== Proteins in the culture fluid of wild-type Vibrio proteolyticus with its type VI secretion system 3 induced (rows 1–461 of 923) ==

Vibrio proteolyticus is a marine bacterium with several type VI secretion systems (T6SS). These contractile machines fire a tube of Hcp protein, tipped with a VgrG/PAAR spike and loaded with effector proteins, into neighbouring cells. Here wild-type bacteria carried a plasmid expressing Ats3, the activator of the third system (T6SS3), under an arabinose-inducible promoter. After 5 h of growth with arabinose, proteins in the filtered culture fluid were precipitated and identified.

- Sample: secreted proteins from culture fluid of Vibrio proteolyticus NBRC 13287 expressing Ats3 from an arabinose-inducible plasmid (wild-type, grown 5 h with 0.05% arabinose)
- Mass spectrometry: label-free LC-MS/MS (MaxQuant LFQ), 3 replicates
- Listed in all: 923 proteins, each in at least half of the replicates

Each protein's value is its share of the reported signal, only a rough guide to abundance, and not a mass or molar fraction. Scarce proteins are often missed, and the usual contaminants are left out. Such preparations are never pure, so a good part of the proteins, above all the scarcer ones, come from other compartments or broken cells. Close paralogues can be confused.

- Hcp1 family type VI secretion system effector (VPR01S_01_04970): 22%
- Type VI secretion system effector Hcp (hcp): 4%
- Putative nuclease (VPR01S_04_01280): 3.7%
- Porin_4 domain-containing protein (VPR01S_09_01000): 2.3%
- Outer membrane protein W (ompW): 2.2%
- Flagellin (VPR01S_10_00010): 1.9%
- Negative regulator of flagellin synthesis (flgM): 1.5%
- Flagellin (VPR01S_03_02820): 1.2%
- Arginine deiminase (arcA): 1.1%
- VWFA domain-containing protein (VPR01S_01_00010): 1.1%
- Malate dehydrogenase (mdh): 0.98%
- Fumarate hydratase class I (fumA): 0.83%
- 50S ribosomal protein L11 (rplK): 0.74%
- 50S ribosomal protein L19 (rplS): 0.71%
- Porin_4 domain-containing protein (VPR01S_03_00340): 0.69%
- Uncharacterized protein (VPR01S_01_04800): 0.67%
- Alkyl hydroperoxide reductase C (VPR01S_10_01400): 0.67%
- Ribosome-binding factor A (rbfA): 0.65%
- Cadherin_5 domain-containing protein (VPR01S_17_00470): 0.63%
- Phosphoenolpyruvate carboxykinase (ATP) (pckA): 0.6%
- Trigger factor (tig): 0.54%
- Elongation factor G (fusA): 0.54%
- 50S ribosomal protein L7/L12 (rplL): 0.53%
- Putative 5-nucleotidase (VPR01S_23_00350): 0.53%
- Cold shock-like protein CspB (cspB): 0.52%
- MltA-interacting protein (VPR01S_11_00510): 0.52%
- Chaperone protein DnaK (dnaK): 0.51%
- Uncharacterized protein (VPR01S_13_00860): 0.51%
- 50S ribosomal protein L9 (rplI): 0.51%
- 50S ribosomal protein L1 (rplA): 0.48%
- Cyanovirin-N domain-containing protein (VPR01S_02_00050): 0.48%
- Hypoxanthine phosphoribosyltransferase (hpt): 0.48%
- Flagellin (VPR01S_03_02830): 0.48%
- Elongation factor Ts (tsf): 0.47%
- Chaperonin GroEL (groL): 0.46%
- Basal-body rod modification protein FlgD (flgD): 0.46%
- 30S ribosomal protein S2 (rpsB): 0.46%
- Chitin-binding type-3 domain-containing protein (VPR01S_18_00510): 0.43%
- Fructose-bisphosphate aldolase (fbaA): 0.4%
- Uncharacterized protein (VPR01S_02_01970): 0.4%
- Peptidase S1 family protein (VPR01S_13_00400): 0.39%
- Protein GrpE (grpE): 0.38%
- Co-chaperonin GroES (groS): 0.38%
- Thermolabile hemolysin (VPR01S_05_00360): 0.38%
- 50S ribosomal protein L4 (rplD): 0.38%
- 50S ribosomal protein L6 (rplF): 0.37%
- Flagellin (VPR01S_10_00030): 0.37%
- Chitinase (chiA): 0.36%
- Alanine dehydrogenase (ald): 0.36%
- Enolase (eno): 0.35%
- 30S ribosomal protein S13 (rpsM): 0.34%
- DNA-binding protein HU-alpha (hupA): 0.34%
- Putative AraC family transcriptional regulator (VPR01S_01_04790): 0.34%
- Putative phosphotransferase system enzyme IIA component (VPR01S_02_00250): 0.34%
- Transaldolase (tal): 0.33%
- DUF3103 domain-containing protein (VPR01S_05_00280): 0.32%
- Nucleoside-specific channel-forming protein Tsx (tsx): 0.32%
- 50S ribosomal protein L10 (rplJ): 0.31%
- Aconitate hydratase B (acnB): 0.3%
- Putative TRAP transporter substrate-binding protein (VPR01S_20_00700): 0.29%
- Arginine/ornithine ABC transporter substrate-binding protein (aotJ): 0.29%
- 5-methyltetrahydropteroyltriglutamate--homocysteine methyltransferase (metE): 0.29%
- 30S ribosomal protein S16 (rpsP): 0.28%
- Lipoprotein (VPR01S_19_00360): 0.28%
- 50S ribosomal protein L25 (rplY): 0.28%
- 50S ribosomal protein L5 (rplE): 0.28%
- 30S ribosomal protein S1 (rpsA): 0.27%
- Flagellar hook-length control protein (fliK): 0.27%
- Dihydrolipoyl dehydrogenase (lpd): 0.27%
- 30S ribosomal protein S3 (rpsC): 0.26%
- Glyceraldehyde-3-phosphate dehydrogenase (gapA): 0.26%
- 3-oxoacyl-[acyl-carrier-protein] synthase I (fabB): 0.25%
- Glycine cleavage system H protein (gcvH): 0.25%
- Putative cold shock protein (VPR01S_15_00660): 0.24%
- 30S ribosomal protein S4 (rpsD): 0.24%
- 50S ribosomal protein L18 (rplR): 0.24%
- 50S ribosomal protein L22 (rplV): 0.24%
- Putative cystine ABC transporter substrate-binding protein (VPR01S_22_00500): 0.23%
- Superoxide dismutase (sodB): 0.23%
- Flagellar hook-associated protein 1 (flgK): 0.23%
- 30S ribosomal protein S8 (rpsH): 0.22%
- Putative aminotransferase (VPR01S_04_01990): 0.22%
- 50S ribosomal protein L3 (rplC): 0.22%
- 30S ribosomal protein S6 (rpsF): 0.21%
- 50S ribosomal protein L21 (rplU): 0.21%
- Transcription termination/antitermination protein NusA (nusA): 0.21%
- Putative iron ABC transporter substrate-binding protein (VPR01S_09_01240): 0.21%
- Ornithine carbamoyltransferase (arcB): 0.21%
- Oligopeptide ABC transporter substrate-binding protein (oppA): 0.21%
- Flagellar hook protein FlgE (flgE): 0.21%
- Peptidyl-prolyl cis-trans isomerase (slyD): 0.21%
- Thioredoxin (trxA): 0.21%
- Flagellar hook-associated protein 2 (fliD): 0.21%
- Retention module-containing protein (VPR01S_12_00010): 0.2%
- Pyruvate dehydrogenase E1 component (aceE): 0.2%
- Tc toxin complex TcA C-terminal TcB-binding domain-containing protein (VPR01S_15_00260): 0.2%
- Outer membrane protein beta-barrel domain-containing protein (VPR01S_01_04570): 0.2%
- Phosphocarrier protein HPr (ptsH): 0.19%
- 50S ribosomal protein L17 (rplQ): 0.19%
- DUF4382 domain-containing protein (VPR01S_20_00520): 0.19%
- Peptidyl-prolyl cis-trans isomerase (fklB): 0.19%
- Putative ABC transporter substrate-binding protein (VPR01S_30_00310): 0.18%
- 50S ribosomal protein L15 (rplO): 0.17%
- 50S ribosomal protein L24 (rplX): 0.17%
- Phosphoglycerate kinase (pgk): 0.17%
- Putative chitinase (VPR01S_07_00770): 0.17%
- Carbamate kinase (arcC): 0.17%
- 30S ribosomal protein S7 (rpsG): 0.16%
- Uncharacterized protein (VPR01S_01_04810): 0.16%
- Inorganic pyrophosphatase (ppa): 0.16%
- Adenylosuccinate synthetase (purA): 0.16%
- Inosine-5-monophosphate dehydrogenase (guaB): 0.16%
- DNA-binding protein HU-beta (hupB): 0.16%
- Glutamine synthetase (glnA): 0.16%
- Flagellar hook-associated protein FlgL (VPR01S_10_00040): 0.16%
- Porin_4 domain-containing protein (VPR01S_12_00370): 0.15%
- General L-amino acid ABC transporter substrate-binding protein AapJ (aapJ): 0.15%
- Isocitrate dehydrogenase (icd): 0.15%
- GlyGly-CTERM sorting domain-containing protein (VPR01S_01_00330): 0.15%
- DNA-directed RNA polymerase subunit alpha (rpoA): 0.14%
- Elongation factor P (efp): 0.14%
- Peptidyl-prolyl cis-trans isomerase (ppiB): 0.14%
- Glutamine--fructose-6-phosphate aminotransferase [isomerizing] (glmS): 0.14%
- Protein-export protein SecB (secB): 0.13%
- DNA-binding protein (hns): 0.13%
- Lipase_bact_N domain-containing protein (VPR01S_12_00170): 0.13%
- Citrate synthase (gltA): 0.13%
- 30S ribosomal protein S18 (rpsR): 0.13%
- Flagellar biosynthesis protein FlaG (flaG): 0.13%
- 50S ribosomal protein L31 (rpmE): 0.13%
- OMP_b-brl domain-containing protein (VPR01S_01_02860): 0.13%
- Acyl carrier protein (acpP): 0.12%
- Peptide chain release factor 2 (prfB): 0.12%
- Conjugal transfer protein TraF (VPR01S_07_01000): 0.12%
- 30S ribosomal protein S19 (rpsS): 0.12%
- Glutathione reductase (gor): 0.12%
- 50S ribosomal protein L2 (rplB): 0.12%
- Glutamine--tRNA ligase (glnS): 0.12%
- UPF0319 protein VPR01S_19_00070 (VPR01S_19_00070): 0.12%
- Enoyl-[acyl-carrier-protein] reductase (fabV): 0.12%
- Histidine--tRNA ligase (hisS): 0.12%
- Chaperone protein skp (skp): 0.12%
- Succinate--CoA ligase (sucC): 0.12%
- 3-oxoacyl-[acyl-carrier-protein] synthase 3 (fabH): 0.12%
- Adenylosuccinate lyase (purB): 0.12%
- DNA-directed RNA polymerase subunit beta (rpoB): 0.11%
- Pyruvate kinase (pykF): 0.11%
- 30S ribosomal protein S17 (rpsQ): 0.11%
- Succinate--CoA ligase (sucD): 0.11%
- Phage_base_V domain-containing protein (VPR01S_01_05000): 0.11%
- Aminomethyltransferase (gcvT): 0.11%
- Peptidase S1 domain-containing protein (VPR01S_08_00830): 0.11%
- Putative transketolase (VPR01S_05_00010): 0.11%
- 6-phosphogluconate dehydrogenase, decarboxylating (gnd): 0.11%
- Carbamoyl-phosphate synthase large chain (carB): 0.11%
- DNA-directed RNA polymerase subunit beta (rpoC): 0.11%
- 50S ribosomal protein L14 (rplN): 0.11%
- Translational regulator CsrA (csrA): 0.11%
- Adenylate kinase (adk): 0.11%
- Putative oxidoreductase (VPR01S_04_02020): 0.11%
- 30S ribosomal protein S5 (rpsE): 0.1%
- Peptidase M6 family protein (VPR01S_05_00330): 0.1%
- Beta sliding clamp (dnaN): 0.1%
- Polyribonucleotide nucleotidyltransferase (pnp): 0.1%
- Ribosome-associated inhibitor A (raiA): 0.1%
- Glucose-6-phosphate isomerase (pgi): 0.1%
- Acetylornithine aminotransferase (argD): 0.1%
- Catalase-peroxidase (katG): 0.1%
- Single-stranded DNA-binding protein (ssb): 0.099%
- 50S ribosomal subunit assembly factor BipA (typA): 0.096%
- Uncharacterized protein (VPR01S_15_00250): 0.095%
- Tryptophanase (tnaA): 0.094%
- Sugar ABC transporter substrate-binding protein GtsA (gtsA): 0.094%
- Maltodextrin-binding protein (malE): 0.094%
- Metalloenzyme domain-containing protein (VPR01S_02_02290): 0.092%
- 30S ribosomal protein S9 (rpsI): 0.091%
- 4-hydroxyphenylpyruvate dioxygenase (hpd): 0.091%
- Dipeptidase (VPR01S_01_02770): 0.09%
- Uridine phosphorylase (udp): 0.088%
- YcfL protein (VPR01S_03_00740): 0.088%
- 4-hydroxy-tetrahydrodipicolinate synthase (dapA): 0.087%
- 6-phosphogluconolactonase (pgl): 0.087%
- Maltoporin (lamB): 0.087%
- 2-amino-3-ketobutyrate coenzyme A ligase (kbl): 0.087%
- 2,3-bisphosphoglycerate-independent phosphoglycerate mutase (gpmI): 0.086%
- Lysine--tRNA ligase (lysS): 0.086%
- Aspartate-semialdehyde dehydrogenase (asd): 0.085%
- Glutaredoxin 1 (grxA): 0.085%
- 3-oxoacyl-[acyl-carrier-protein] synthase 2 (fabF): 0.084%
- Penicillin-binding protein activator LpoB (lpoB): 0.084%
- 50S ribosomal protein L23 (rplW): 0.084%
- Uncharacterized protein (VPR01S_07_00660): 0.083%
- PhnA_Zn_Ribbon domain-containing protein (VPR01S_07_01180): 0.083%
- HNHc domain-containing protein (VPR01S_01_05030): 0.083%
- Cysteine synthase (cysK): 0.082%
- 50S ribosomal protein L29 (rpmC): 0.082%
- Purine nucleoside phosphorylase (xapA): 0.081%
- Aspartate ammonia-lyase (aspA): 0.08%
- Type VI secretion system family protein (VPR01S_01_04950): 0.078%
- Aminotransferase (aspC): 0.078%
- Fumarate hydratase class II (fumC): 0.077%
- Acetate kinase (ackA): 0.077%
- Lipoprotein (VPR01S_10_01080): 0.077%
- 3-hydroxydecanoyl-[acyl-carrier-protein] dehydratase (fabA): 0.076%
- Trehalose-6-phosphate hydrolase (treC): 0.076%
- Type VI secretion system family protein (VPR01S_01_04960): 0.076%
- Transcription elongation factor GreA (greA): 0.075%
- YjgF/YER057c/UK114 family protein (VPR01S_20_00510): 0.075%
- Triosephosphate isomerase (tpiA): 0.075%
- DUF2860 domain-containing protein (VPR01S_22_00250): 0.075%
- Purine nucleoside phosphorylase DeoD-type (deoD): 0.075%
- Dihydrolipoyllysine-residue succinyltransferase component of 2-oxoglutarate dehydrogenase complex (sucB): 0.074%
- Putative peptidase (VPR01S_01_03820): 0.074%
- YtfJ family protein (VPR01S_04_00580): 0.073%
- Bifunctional purine biosynthesis protein PurH (purH): 0.073%
- Deoxyribose-phosphate aldolase (deoC): 0.073%
- 3-oxoacyl-[acyl-carrier-protein] reductase (fabG): 0.072%
- Small heat shock protein IbpA (ibpA): 0.072%
- Shikimate kinase (aroK): 0.072%
- 30S ribosomal protein S10 (rpsJ): 0.072%
- 50S ribosomal protein L32 (rpmF): 0.072%
- Fructose-1,6-bisphosphatase class 1 (fbp): 0.071%
- Autonomous glycyl radical cofactor (grcA): 0.071%
- Arginine--tRNA ligase (argS): 0.071%
- Chitin-binding type-3 domain-containing protein (VPR01S_13_00030): 0.071%
- Translation initiation factor IF-1 (infA): 0.069%
- GH18 domain-containing protein (VPR01S_03_00960): 0.069%
- Putative leucyl aminopeptidase (VPR01S_01_01910): 0.067%
- Phosphoenolpyruvate synthase (ppsA): 0.067%
- Superoxide dismutase (sodC): 0.067%
- Acetyltransferase component of pyruvate dehydrogenase complex (aceF): 0.067%
- Proline--tRNA ligase (proS): 0.067%
- Transcription termination/antitermination protein NusG (nusG): 0.065%
- 2,3,4,5-tetrahydropyridine-2,6-dicarboxylate N-succinyltransferase (dapD): 0.065%
- 50S ribosomal protein L30 (rpmD): 0.065%
- GMP synthase [glutamine-hydrolyzing] (guaA): 0.064%
- UPF0312 protein VPR01S_07_01260 (VPR01S_07_01260): 0.064%
- Ribose-phosphate pyrophosphokinase (prs): 0.063%
- Methionine aminopeptidase (map): 0.063%
- Tryptophan--tRNA ligase (trpS): 0.062%
- Lipoprotein (VPR01S_11_01410): 0.062%
- Probable transcriptional regulatory protein VPR01S_19_00420 (VPR01S_19_00420): 0.062%
- 30S ribosomal protein S20 (rpsT): 0.061%
- Vitamin B12 transporter BtuB (btuB): 0.06%
- Agglutination protein (VPR01S_01_04160): 0.06%
- Fe/S biogenesis protein NfuA (nfuA): 0.059%
- Valine--tRNA ligase (valS): 0.059%
- Ribosome-recycling factor (frr): 0.058%
- Iron-sulfur cluster assembly scaffold protein IscU (iscU): 0.058%
- 6,7-dimethyl-8-ribityllumazine synthase (ribH): 0.057%
- Uracil phosphoribosyltransferase (upp): 0.056%
- Nucleoid-associated protein VPR01S_02_01760 (VPR01S_02_01760): 0.055%
- Outer membrane protein beta-barrel domain-containing protein (VPR01S_17_00310): 0.054%
- Glutamate--tRNA ligase (gltX): 0.054%
- Serine hydroxymethyltransferase (glyA): 0.054%
- Peptidyl-prolyl cis-trans isomerase (rotA): 0.054%
- Serine--tRNA ligase (serS): 0.054%
- 30S ribosomal protein S11 (rpsK): 0.053%
- Glycerol kinase (glpK): 0.053%
- 50S ribosomal protein L28 (rpmB): 0.053%
- Aspartate--tRNA ligase (aspS): 0.053%
- DUF1338 domain-containing protein (VPR01S_04_01180): 0.053%
- 3-hydroxyacyl-[acyl-carrier-protein] dehydratase FabZ (fabZ): 0.052%
- Putative TRAP transporter substrate-binding protein (VPR01S_17_00410): 0.052%
- Xanthine-guanine phosphoribosyltransferase (gpt): 0.051%
- Dipeptidase D (pepD): 0.051%
- Flavodoxin (fldA): 0.051%
- 50S ribosomal protein L33 (rpmG): 0.05%
- NAD(P)H-flavin reductase (fre): 0.05%
- Putrescine-binding periplasmic protein (potD): 0.05%
- Isoleucine--tRNA ligase (ileS): 0.05%
- Major outer membrane lipoprotein Lpp (lpp): 0.049%
- Ribose-5-phosphate isomerase A (rpiA): 0.049%
- Dihydroorotase (pyrC): 0.049%
- Histidine triad nucleotide binding protein 1 (hinT): 0.049%
- 50S ribosomal protein L16 (rplP): 0.048%
- cAMP receptor protein (crp): 0.048%
- Ig-like domain-containing protein (VPR01S_06_01970): 0.047%
- Arginine N-succinyltransferase (astA): 0.047%
- Putative ABC transporter substrate-binding protein (VPR01S_02_02860): 0.047%
- Uncharacterized protein (VPR01S_13_00070): 0.046%
- Uncharacterized protein (VPR01S_01_02720): 0.046%
- Autoinducer 2-binding periplasmic protein LuxP (rbsB): 0.046%
- Inositol-1-monophosphatase (suhB): 0.046%
- Cell division protein ZapB (zapB): 0.046%
- Long-chain fatty acid transport protein (fadL): 0.045%
- Putative oxidoreductase (VPR01S_05_02150): 0.045%
- Translation initiation factor IF-2 (infB): 0.045%
- Urocanate hydratase (hutU): 0.045%
- Glutamate dehydrogenase (gdhB): 0.044%
- Pyruvate kinase (pykA): 0.044%
- Histidine ammonia-lyase (hutH): 0.043%
- 2,3-cyclic-nucleotide 2-phosphodiesterase/3-nucleotidase (cpdB): 0.043%
- Phenylalanine--tRNA ligase beta subunit (pheT): 0.043%
- ATP-dependent Clp protease proteolytic subunit (clpP): 0.043%
- Transcription termination factor Rho (rho): 0.043%
- Biotin carboxylase (accC): 0.043%
- Ferric uptake regulation protein (fur): 0.043%
- Tyrosine--tRNA ligase (tyrS): 0.042%
- Universal stress protein (uspA): 0.042%
- Malonyl CoA-acyl carrier protein transacylase (fabD): 0.042%
- 30S ribosomal protein S12 (rpsL): 0.042%
- Glycine dehydrogenase (decarboxylating) (gcvP): 0.042%
- Putative homogentisate 1,2-dioxygenase (VPR01S_01_01950): 0.042%
- Methionyl-tRNA formyltransferase (fmt): 0.042%
- Ig-like domain-containing protein (VPR01S_06_01940): 0.042%
- Putative enoyl-CoA hydratase (VPR01S_05_00830): 0.041%
- Phosphoheptose isomerase (gmhA): 0.041%
- RNA chaperone ProQ (proQ): 0.041%
- Aminopeptidase N (pepN): 0.041%
- Stringent starvation protein A (sspA): 0.041%
- ATP-dependent protease subunit HslV (hslV): 0.041%
- AAA_PrkA domain-containing protein (VPR01S_03_00540): 0.04%
- Glutathione-dependent peroxiredoxin (VPR01S_05_02330): 0.04%
- Chaperone protein HtpG (htpG): 0.04%
- Uridylate kinase (pyrH): 0.04%
- Putative aldehyde dehydrogenase (VPR01S_17_00330): 0.04%
- Queuine tRNA-ribosyltransferase (tgt): 0.039%
- 50S ribosomal protein L13 (rplM): 0.039%
- 2-dehydro-3-deoxyphosphooctonate aldolase (kdsA): 0.039%
- Energy-dependent translational throttle protein EttA (ettA): 0.039%
- Cysteine--tRNA ligase (cysS): 0.039%
- Type VI secretion system effector VgrG (vgrG): 0.039%
- Alpha-amylase (VPR01S_12_01420): 0.039%
- Cell division coordinator CpoB (cpoB): 0.039%
- Uncharacterized protein (VPR01S_06_01540): 0.039%
- Putative chitinase (VPR01S_10_00930): 0.038%
- Quinolinate synthase (nadA): 0.038%
- Leucine--tRNA ligase (leuS): 0.038%
- SLT_4 domain-containing protein (VPR01S_09_01730): 0.037%
- Acetyl-coenzyme A synthetase (acsA): 0.037%
- Glyoxalase (elbB): 0.037%
- BON domain-containing protein (VPR01S_21_00720): 0.037%
- Uncharacterized protein (VPR01S_06_00260): 0.037%
- Glycine betaine/L-proline ABC transporter substrate-binding protein (proX): 0.037%
- Outer membrane protein A (ompA): 0.037%
- 50S ribosomal protein L27 (rpmA): 0.036%
- Formate acetyltransferase (pflB): 0.036%
- Putrescine-binding periplasmic protein (potF): 0.036%
- CYTH domain-containing protein (VPR01S_21_00490): 0.036%
- Phosphoribosylformylglycinamidine cyclo-ligase (purM): 0.036%
- Translation initiation factor IF-3 (infC): 0.036%
- Glycine--tRNA ligase alpha subunit (glyQ): 0.035%
- Peptidase_M23 domain-containing protein (VPR01S_01_04500): 0.035%
- Neutral metalloproteinase (nprV): 0.035%
- Delta-aminolevulinic acid dehydratase (hemB): 0.035%
- TRAP transporter substrate-binding protein (VPR01S_07_00160): 0.035%
- Probable cytosol aminopeptidase (pepA): 0.035%
- Outer membrane protein beta-barrel domain-containing protein (VPR01S_07_00830): 0.035%
- YCII domain-containing protein (VPR01S_01_04440): 0.034%
- Phosphate acetyltransferase (pta): 0.034%
- Putative ferrichrome-iron receptor (VPR01S_01_03580): 0.034%
- Tol-Pal system protein TolB (tolB): 0.034%
- Uncharacterized protein (VPR01S_01_04060): 0.034%
- Iron-sulfur cluster insertion protein ErpA (erpA): 0.034%
- 3,4-dihydroxy-2-butanone 4-phosphate synthase (ribB): 0.034%
- Chaperone protein ClpB (clpB): 0.034%
- Bifunctional protein PutA (putA): 0.034%
- Oligopeptidase A (prlC): 0.033%
- Glutathione S-transferase family protein (VPR01S_05_00730): 0.033%
- DNA gyrase subunit A (gyrA): 0.033%
- Peptidase B (pepB): 0.032%
- Sigma-D factor regulatory protein (rsd): 0.032%
- Ecotin (eco): 0.032%
- Putative siderophore-interacting protein (VPR01S_06_00960): 0.032%
- CTP synthase (pyrG): 0.031%
- Putative oxidoreductase (VPR01S_07_01560): 0.031%
- Oxidative stress defense protein (VPR01S_28_00150): 0.031%
- VCBS repeat-containing protein (VPR01S_05_01390): 0.03%
- Asparagine--tRNA ligase (asnS): 0.03%
- D,D-heptose 1,7-bisphosphate phosphatase (gmhB): 0.03%
- Nucleoside diphosphate kinase (ndk): 0.03%
- Putative tungstate ABC transporter substrate-binding protein (VPR01S_01_00850): 0.03%
- Phenylalanine--tRNA ligase alpha subunit (pheS): 0.029%
- Elongation factor P-like protein (VPR01S_08_00940): 0.029%
- Ribonuclease PH (rph): 0.029%
- Putative UDP-N-acetylglucosamine 2-epimerase (VPR01S_04_01930): 0.029%
- Putative transporter (VPR01S_08_01730): 0.029%
- Putative UDP-N-acetyl-D-galactosamine dehydrogenase (VPR01S_04_02010): 0.028%
- Bifunctional protein GlmU (glmU): 0.028%
- Phosphoribosylamine--glycine ligase (purD): 0.028%
- Phosphoribosylglycinamide formyltransferase (purN): 0.028%
- Putative MarR family transcriptional regulator (VPR01S_04_01510): 0.028%
- Peptidase M28 family protein (VPR01S_11_00150): 0.028%
- Cell division protein FtsZ (ftsZ): 0.028%
- OmpA-like domain-containing protein (VPR01S_08_00780): 0.027%
- NAD-dependent malic enzyme (maeA): 0.027%
- Glutaredoxin (grxD): 0.027%
- UDP-N-acetylglucosamine 1-carboxyvinyltransferase (murA): 0.027%
- Peptide chain release factor 1 (prfA): 0.027%
- 33 kDa chaperonin (hslO): 0.027%
- Glutamate-1-semialdehyde 2,1-aminomutase (hemL): 0.027%
- Uncharacterized protein (VPR01S_01_04610): 0.027%
- Methylmalonate-semialdehyde dehydrogenase (mmsA): 0.027%
- RNA polymerase-binding transcription factor DksA (dksA): 0.026%
- Cysteine desulphurase family protein (VPR01S_01_04150): 0.026%
- UPF0319 protein VPR01S_03_00330 (VPR01S_03_00330): 0.026%
- Peptidoglycan-binding protein CsiV (VPR01S_03_00680): 0.026%
- Bacterial Ig-like domain-containing protein (VPR01S_13_00010): 0.026%
- Fumarylacetoacetate hydrolase family protein (VPR01S_01_01940): 0.026%
- Carbamoyl-phosphate synthase small chain (carA): 0.026%
- Pseudouridine synthase (rluD): 0.026%
- Glyceraldehyde-3-phosphate dehydrogenase (VPR01S_05_02110): 0.026%
- Peptide deformylase (def): 0.025%
- Phosphoenolpyruvate-protein phosphotransferase (ptsI): 0.025%
- ATP synthase subunit alpha (atpA): 0.025%
- Peptidase M24 family protein (VPR01S_27_00420): 0.025%
- 5-methylthioadenosine/S-adenosylhomocysteine nucleosidase (mtnN): 0.025%
- Probable chromosome-partitioning protein ParB (parB): 0.025%
- Copper chaperone PCu(A)C (VPR01S_12_00900): 0.025%
- Putative 5-nucleotidase (VPR01S_33_00010): 0.025%
- Bifunctional protein FolD (folD): 0.025%
- Outer-membrane lipoprotein carrier protein (lolA): 0.025%
- Uroporphyrinogen decarboxylase (hemE): 0.025%
- Regulator of ribonuclease activity A (rraA): 0.024%
- ATP-dependent Clp protease ATP-binding subunit ClpX (clpX): 0.024%
- Glutathione peroxidase (VPR01S_05_02400): 0.024%
- Phosphoglucomutase (alpha-D-glucose-1,6-bisphosphate-dependent) (pgm): 0.024%
- Thioredoxin reductase (trxB): 0.024%
- Lactoylglutathione lyase (gloA): 0.024%
- META domain-containing protein (VPR01S_11_00050): 0.024%
- Aldehyde-alcohol dehydrogenase (adhE): 0.024%
- Uncharacterized protein (VPR01S_01_03240): 0.024%
- Nitrogen regulatory protein P-II 1 (glnB): 0.024%
- Adenosine deaminase (add): 0.024%
- Ribosome maturation factor RimM (rimM): 0.023%
- Outer membrane lipoprotein SlyB (slyB): 0.023%
- Glucose-6-phosphate 1-dehydrogenase (zwf): 0.023%
- NodB homology domain-containing protein (VPR01S_20_00120): 0.023%
- NADP-dependent malic enzyme (maeB): 0.023%
- TldD protein (tldD): 0.023%
- N5-carboxyaminoimidazole ribonucleotide mutase (purE): 0.023%
- TIGR02647 family protein (VPR01S_02_03400): 0.023%
- 4-alpha-glucanotransferase (malQ): 0.023%
- Ribonucleoside-diphosphate reductase (nrdB): 0.023%
- Glutathione hydrolase proenzyme (ggt): 0.023%
- Phosphoglucosamine mutase (glmM): 0.023%
- L-threonine 3-dehydrogenase (tdh): 0.023%
- Aspartate carbamoyltransferase regulatory chain (pyrI): 0.023%
- Flagellar basal body rod protein FlgB (flgB): 0.023%
- Citrate synthase (prpC): 0.022%
- Glycine--tRNA ligase beta subunit (glyS): 0.022%
- Flagellar basal-body rod protein FlgG (flgG): 0.022%
- Pyruvate dehydrogenase E1 component subunit alpha (pdhA): 0.022%
- Penicillin-binding protein activator LpoA (lpoA): 0.022%
- Putative acetyltransferase (VPR01S_04_02000): 0.022%
- Ketol-acid reductoisomerase (NADP(+)) (ilvC): 0.022%
- Cold shock protein CspA (cspA): 0.022%
- Zinc ribbon-containing protein (VPR01S_02_00180): 0.021%
- Lipoprotein (VPR01S_03_02350): 0.021%
- Phosphopentomutase (deoB): 0.021%
- S-(hydroxymethyl)glutathione dehydrogenase (VPR01S_15_00390): 0.021%
- Phenylalanine-4-hydroxylase (phhA): 0.021%
- Peptidase_M75 domain-containing protein (VPR01S_01_03800): 0.021%
- RNA polymerase sigma factor RpoD (rpoD): 0.021%
- Acyl-[acyl-carrier-protein]--UDP-N-acetylglucosamine O-acyltransferase (lpxA): 0.021%
- Superoxide dismutase (sodA): 0.021%
- DUF2960 domain-containing protein (VPR01S_01_00900): 0.02%
- 4-hydroxy-3-methylbut-2-enyl diphosphate reductase (ispH): 0.02%
- Cysteine desulfurase IscS (iscS): 0.02%
- Orotidine 5-phosphate decarboxylase (pyrF): 0.02%

Most abundant by far is an Hcp1-family protein, the tube component that T6SS machines release into the medium, followed by a second Hcp and a putative nuclease. Flagellins, the flagellar regulator FlgM and outer membrane porins are also prominent. Ribosomal proteins, chaperones and glycolytic enzymes appear as well; these are cytoplasmic and most likely entered the fluid through cell lysis, so not every protein here is actively secreted.,